## Ltc4s Leukotriene C4 synthase, Mus musculus [Q60860]

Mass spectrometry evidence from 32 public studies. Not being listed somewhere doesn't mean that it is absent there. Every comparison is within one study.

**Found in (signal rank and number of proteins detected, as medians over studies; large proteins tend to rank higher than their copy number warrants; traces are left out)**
• peritoneal macrophages | no. 330 of 6800 (1 study)
• visceral adipose tissue | no. 390 of 8700 (1 study)
• subcutaneous adipose tissue | no. 400 of 8700 (1 study)
• alveolar macrophages | no. 410 of 4000 (1 study)
• gonadal white adipocytes | no. 660 of 7600 (1 study)
• liver-recruited macrophages | no. 520 of 4600 (1 study)
• epididymal white adipose tissue | no. 900 of 6700 (2 studies, 240 to 1600)
• gonadal adipose tissue | no. 1100 of 6400 (1 study)
• brain endothelial cells | no. 1300 of 5800 (2 studies, 730 to 1800)
• cultured microglia | no. 1800 of 7000 (1 study)
• bEnd.3 cells | no. 1700 of 5300 (2 studies, 1600 to 1800)
• microglia | no. 2200 of 6100 (8 studies, middle half 1400 to 2800)
• adipose tissue | no. 2400 of 6500 (1 study)
• subcutaneous white adipose tissue | no. 2600 of 6100 (3 studies, 1400 to 2700)
• peritoneal exudate cells | no. 2700 of 4700 (1 study)
• spleen | no. 5200 of 8200 (2 studies, 4900 to 5500)

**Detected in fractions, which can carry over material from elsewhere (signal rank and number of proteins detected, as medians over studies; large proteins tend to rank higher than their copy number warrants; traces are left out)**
• gonadal white adipocytes, culture medium | no. 660 of 6900 (1 study)
• small intestinal epithelial cells, membranes | no. 1000 of 6400 (1 study)
• brain microvessels, microvascular fragments | no. 2200 of 9100 (1 study)

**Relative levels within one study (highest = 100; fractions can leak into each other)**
• microglia 100, cultured microglia 14
• gonadal adipose tissue 100, subcutaneous white adipose tissue 70, lung 6

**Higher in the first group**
• obese vs lean mice, ultracentrifugation-isolated AdEVs — adipocyte-derived extracellular vesicles from epididymal white adipose tissue of male C57BL/6J mice, isolated by ultracentrifugation — 2.8× (n=4)
• Compound 27 Elovl1 inhibitor (7 days) vs vehicle — membrane fraction of bone marrow cells from INR leukemic mice co-cultured with bone marrow endothelial cells — 5.5× (n=3)
• Emc3 knockout vs floxed control — brown adipose tissue of mice — quantified only in Emc3 KO (n=3)
• IL-4 vs untreated — cultured primary mouse mast cells — 4.2× (n=4)
• IgE and IL-4 vs untreated — cultured primary mouse mast cells — 5× (n=4)
• IL-4 and IL-33 vs untreated — cultured primary mouse mast cells — 5.5× (n=4)
• IgE, IL-4 and IL-33 vs untreated — cultured primary mouse mast cells — 8.5× (n=4)
• high-fat diet vs control diet — subcutaneous white adipose tissue of adult male C57BL/6 mice — 4.6× (n=6)
• high-fat diet in low responders vs control diet — subcutaneous white adipose tissue of adult male C57BL/6 mice — 3.9× (n=5)
• cold (5 °C) vs thermoneutral (30 °C), 3 weeks — subcutaneous white adipose tissue of male C57BL/6J mice — 2.1× (n=5)
• high-fat diet vs control diet — visceral white adipose tissue of adult male C57BL/6 mice — 2.7× (n=6)
• high-fat diet in low responders vs control diet — visceral white adipose tissue of adult male C57BL/6 mice — 2.4× (n=6)

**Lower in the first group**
• 4 weeks high-fat diet then 4 weeks chow vs 8 weeks regular chow — epididymal visceral white adipose tissue of mice — 2.5× (n=5)
• APP NL-G-F knock-in vs wild type, 12 months old — CD11b-positive microglia isolated from cerebrum of mice — 1.9× (n=3)